Danio rerio mtpap, Mitochondrial poly(A) polymerase [E7FEW2]

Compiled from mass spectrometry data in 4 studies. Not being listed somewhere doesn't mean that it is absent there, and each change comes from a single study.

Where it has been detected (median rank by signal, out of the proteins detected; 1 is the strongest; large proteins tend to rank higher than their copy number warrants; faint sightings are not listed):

• larval trunk [no. 2400 of 5700 (1 study)]
• sperm [no. 3300 of 4700 (1 study)]
• ventricle [no. 3400 of 5000 (1 study)]
• PAC2 cells [no. 4000 of 6400 (1 study)]

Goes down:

• day 28 (late stationary phase) vs day 4 (early exponential phase) — zebrafish PAC2 embryonic cell line cultured cells — 1.5-fold (n=3)
• day 18 (early stationary phase) vs day 7 (mid-exponential phase) — zebrafish PAC2 embryonic cell line cultured cells — 1.8-fold (n=3)